## Mus musculus Ugt1a6, UDP-glucuronosyltransferase 1A6

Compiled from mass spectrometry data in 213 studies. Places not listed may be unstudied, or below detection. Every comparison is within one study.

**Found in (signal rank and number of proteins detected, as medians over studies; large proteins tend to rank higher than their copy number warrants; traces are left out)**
gonadal adipose tissue — no. 240 of 6400 (1 study)
reprogrammed hepatocytes — no. 300 of 3800 (1 study)
testis — no. 430 of 5200 (7 studies, 240 to 2800)
stomach — no. 610 of 7700 (3 studies, 480 to 1500)
large intestine — no. 600 of 7300 (1 study)
intestinal epithelial cells — no. 810 of 7300 (1 study)
subcutaneous white adipose tissue — no. 770 of 6100 (3 studies, 320 to 2900)
proximal colon — no. 770 of 5900 (1 study)
lymph node fibroblastic reticular cells — no. 550 of 2800 (1 study)
adipose tissue — no. 930 of 6500 (1 study)
liver — no. 810 of 4600 (84 studies, middle half 460 to 1400)
skin — no. 860 of 5100 (2 studies, 440 to 1300)
AML12 cells — no. 910 of 5600 (2 studies, 710 to 1100)
alveolar type 2 cells — no. 780 of 3700 (1 study)
sperm — no. 870 of 4200 (1 study)
fetal liver HSPCs — no. 870 of 3800 (1 study)
cornea — no. 460 of 1000 (2 studies, 320 to 610)
primary hepatocytes — no. 1000 of 4900 (2 studies, 590 to 1500)
hematopoietic progenitor cells — no. 1200 of 6600 (1 study)
gonadal white adipocytes — no. 1400 of 7600 (1 study)
lung — no. 1200 of 6000 (14 studies, middle half 780 to 2000)
hepatocytes — no. 1000 of 3900 (5 studies, 350 to 1900)
intestinal organoids — no. 1300 of 5300 (2 studies, 1100 to 1500)
liver-recruited macrophages — no. 1200 of 4600 (1 study)
saliva — no. 940 of 2700 (1 study)
gastric epithelial cells — no. 1200 of 4400 (1 study)
sciatic nerve — no. 1300 of 4900 (2 studies, 1200 to 1500)
colon — no. 1600 of 5700 (6 studies, 830 to 3000)
skin fibroblasts — no. 1600 of 5400 (1 study)
cortical cultures — no. 1400 of 4200 (1 study)
astrocytes — no. 1900 of 6800 (2 studies, 870 to 2900)
visceral adipose tissue — no. 1800 of 6300 (2 studies, 1600 to 2100)
subcutaneous adipose tissue — no. 1900 of 6200 (2 studies, 1700 to 2100)
bone marrow — no. 1900 of 6200 (1 study)
cecum — no. 1600 of 4200 (1 study)
dorsal root ganglion — no. 2300 of 7900 (3 studies, 1300 to 2500)
cortical cultures (Mus musculus with Human alphaherpesvirus 1) — no. 1700 of 4100 (1 study)
TtT/GF cells — no. 1200 of 2000 (1 study)
colon epithelial cells — no. 2000 of 5800 (4 studies, 410 to 3800)
pericytes — no. 1900 of 5000 (1 study)
intestine — no. 2400 of 7800 (2 studies, 1100 to 3800)
pancreatic islets — no. 2600 of 8400 (3 studies, 1600 to 3200)
epididymal white adipose tissue — no. 2100 of 5500 (4 studies, 970 to 4000)
NCU10K cells — no. 1800 of 3600 (1 study)
MIN6 cells — no. 2800 of 8300 (1 study)
MPC3 cells — no. 1500 of 2500 (1 study)
NIH-3T3 cells — no. 2300 of 5800 (4 studies, 1900 to 3100)
muscle — no. 1800 of 3500 (1 study)
lung tumor-derived cells — no. 1400 of 2000 (1 study)
IMG microglial cells — no. 2900 of 7700 (2 studies, 1400 to 4300)
paw skin — no. 2800 of 6900 (2 studies, 2500 to 3000)
pancreatic cancer organoids — no. 2400 of 5100 (1 study)
tenocytes — no. 2700 of 6200 (1 study)
kidney — no. 2800 of 6600 (11 studies, middle half 1400 to 3200)
colon epithelium (Mus musculus with Citrobacter rodentium) — no. 2800 of 6300 (1 study)
cortico-hippocampal neurons — no. 2200 of 3800 (1 study)
Pfa1 embryonic fibroblasts — no. 1900 of 2800 (1 study)
hepatoma cells — no. 3400 of 8600 (1 study)
distal colon — no. 2800 of 6000 (1 study)
ovary — no. 3200 of 6900 (2 studies, 1000 to 5400)
colon (Mus musculus with Citrobacter rodentium) — no. 2700 of 4700 (1 study)
C2C12 cells — no. 3200 of 6100 (2 studies, 1900 to 4600)
spleen — no. 3600 of 7400 (2 studies, 1500 to 5700)
diaphragm — no. 3300 of 6100 (1 study)
embryonic fibroblasts — no. 3600 of 6900 (5 studies, 700 to 6100)
brain endothelial cells — no. 3700 of 7200 (1 study)
brown adipose tissue — no. 3600 of 6100 (3 studies, 1900 to 4400)
round spermatids — no. 3400 of 5200 (1 study)
kidney tubules — no. 3800 of 6100 (2 studies, 3500 to 4100)
hippocampus — no. 4200 of 6800 (1 study)
N9 microglia — no. 4100 of 6300 (1 study)
mammary xenograft tumor (Homo sapiens with Mus musculus) — no. 4800 of 8300 (1 study)
cortical astrocytes — no. 4300 of 6500 (1 study)
liver sinusoidal endothelial cells — no. 4500 of 6500 (1 study)
CD8+ T cells — no. 5000 of 7700 (1 study)
BV-2 cells — no. 5300 of 8100 (1 study)

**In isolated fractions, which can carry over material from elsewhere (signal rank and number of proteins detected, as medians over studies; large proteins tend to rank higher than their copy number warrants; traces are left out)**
lung, extracellular vesicles — no. 44 of 2600 (1 study)
urinary bladder, integral membranes — no. 150 of 1800 (1 study)
liver, mitochondria — no. 200 of 2200 (5 studies, 49 to 450)
liver, nuclear extract — no. 410 of 6500 (1 study)
adipocytes, extracellular vesicles — no. 230 of 1800 (1 study)
lung, integral membranes — no. 290 of 2200 (1 study)
liver, cytoplasm — no. 520 of 6600 (1 study)
mesothelial cells, membranes — no. 520 of 3700 (1 study)
brown adipocytes, mitochondria — no. 490 of 3200 (1 study)
liver, membranes — no. 600 of 3500 (1 study)
kidney, nuclear extract — no. 1300 of 7200 (1 study)
liver, nucleus — no. 790 of 2800 (1 study)
lung, nuclear extract — no. 1600 of 7400 (1 study)

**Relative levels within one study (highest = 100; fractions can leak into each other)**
liver 100, kidney 11, brain 10
lung 100, kidney 81
liver 100, kidney 23, brain 20
gonadal adipose tissue 100, liver 79, subcutaneous white adipose tissue 68, lung 37, down to brain 2
sciatic nerve 100, dorsal root ganglion 41, paw skin 25, dorsal spinal cord 3

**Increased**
cytoplasmic fraction of bone marrow cells from INR leukemic mice co-cultured with bone marrow endothelial cells; Compound 27 Elovl1 inhibitor (5 days) vs vehicle: 1.9× (n=3)
membrane fraction of bone marrow cells from INR leukemic mice co-cultured with bone marrow endothelial cells; Compound 27 Elovl1 inhibitor (7 days) vs vehicle: 2.5× (n=3)
brain of C57BL/6J mice; 4 weeks vs 1 week of age: 4× (n=9)
C2C12 mouse myotubes; sorafenib vs DMSO: 4.4× (n=3)
primary cortico-hippocampal neurons from Atg16l1flox:CAG-CreTmx mice cultured in vitro; Atg16l1 knockout (tamoxifen) vs wild type (ethanol): 1.9× (n=3)
mouse EPP2 pancreatic cancer cells with doxycycline-induced Cas9; Elp3 knockout vs control, both DMSO: 3.7× (n=5)
mouse EPP2 pancreatic cancer cells with doxycycline-induced Cas9; Ctu1 knockout vs control, both with 50 nM rapamycin: 2.4× (n=5)
mouse EPP2 pancreatic cancer cells with doxycycline-induced Cas9; Elp3 knockout vs control, both with 50 nM rapamycin: 2.9× (n=5)
mouse EPP2 pancreatic cancer cells with doxycycline-induced Cas9; 50 nM rapamycin (40 h) vs DMSO in Ctu1 knockout cells: 1.6× (n=5)
mitochondria-enriched fractions from early-passage intestinal organoids of C57BL/6 mice; Keap1 knockdown vs wild type: 4.7× (n=3)
mini-gut organoids grown from mouse Lgr5+ intestinal stem cells in Matrigel; differentiated enterocyte-like state (Wnt inhibition with IWP-2) vs crypt-like state (Wnt stimulation with CHIR99021): 3.5× (n=3)
mini-gut organoids grown in Matrigel from mouse Lgr5+ intestinal stem cells; differentiated (Wnt inhibition, IWP-2) vs crypt-like (Wnt stimulation, CHIR99021): 3.4× (n=3)
kidney of C57BL/6J mice; 4 weeks vs 1 week of age: 2.6× (n=10)
liver of male C57BL/6 mice; NPLC0393 vs no NPLC0393, both with CCl4: 1.5× (n=3)
cytoplasmic fraction of livers from 3-month-old C57BL/6 mice; hepatocyte-specific Atg7 knockout vs control: 2.3×
cytoplasmic fraction of livers from 3-month-old C57BL/6 mice; hepatocyte Atg7 knockout with p62 S351A vs control: 2.3×
primary hepatocytes isolated from liver of adult male C57BL/6NTac mice and 2D-cultured vs liver of adult male C57BL/6NTac mice; 24 h 2D culture of primary hepatocytes vs whole liver: 1.9× (n=8)
spleen of C57BL/6J mice; 4 weeks vs 1 week of age: 2.1× (n=10)
striatum of 30-week-old male mice; PolgA mtDNA mutator vs wild type, both sedentary: 1.3× (n=4)

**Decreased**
isolated colonic epithelial cells of mice; epithelial Dhps deletion vs floxed control, both infected with Citrobacter rodentium: 1.7× (n=3)
EpCAM+ colonic epithelial cells sorted from distal colon of C57BL/6 mice; wild-type C. rodentium-attached cells (6 dpi) vs uninfected: 1.5× (n=3)
EpCAM+ colonic epithelial cells sorted from distal colon of C57BL/6 mice; CRM12 C. rodentium-attached cells (6 dpi) vs uninfected: 1.5× (n=3)
kidney of adult mice; unilateral ureteral obstruction vs sham operation: 2× (n=5)
mitochondria isolated from liver of adult C3H/HeJ mice; DEN-induced tumor vs saline-treated liver: 2× (n=8)
mitochondria isolated from liver of adult C3H/HeJ mice; DEN-induced tumor vs nontumor tissue of DEN-treated mice: 1.9× (n=9)
liver of BALB/c nude mice; SEKI melanoma xenograft cachexia vs tumour-free controls, males: 1.3× (n=2)
liver of male C57BL/6 mice; CCl4 vs olive oil control: 1.4× (n=3)
liver of mice; liver-specific Lonp1 knockout vs wild type: 2.2× (n=3)
liver of mice; long-acting glucagon analogue vs vehicle, chow diet: 1.6× (n=4)
proximal colon of mice; treated vs untreated: 2.1× (n=8)
subcutaneous white adipose tissue of male C57BL/6J mice; cold (5 °C) vs thermoneutral (30 °C), 3 weeks: 1.5× (n=5)

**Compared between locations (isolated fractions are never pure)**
Mus musculus; distal vs proximal colon epithelium: quantified only in proximal colon (n=4)
Mus musculus; dorsal spinal cord vs dorsal root ganglia: 13× lower (n=6)
Mus musculus nuclear extract; kidney vs liver, ZT4: 4.3× lower (n=3)
Mus musculus nuclear extract; kidney vs liver, ZT7: 9.5× lower (n=3)
hepatocytes sorted by CD73 and E-cadherin from mouse liver; lobule layer 8 vs lobule layer 1: 1.9× lower (n=5)
Mus musculus; liver vs brain: 9.9× higher (n=2)
Mus musculus; liver vs brain: 5.1× higher (n=2)
Mus musculus nuclear extract; lung vs liver, ZT7: 4.5× lower (n=3)
Mus musculus nuclear extract; lung vs liver, ZT10: 4.8× lower (n=3)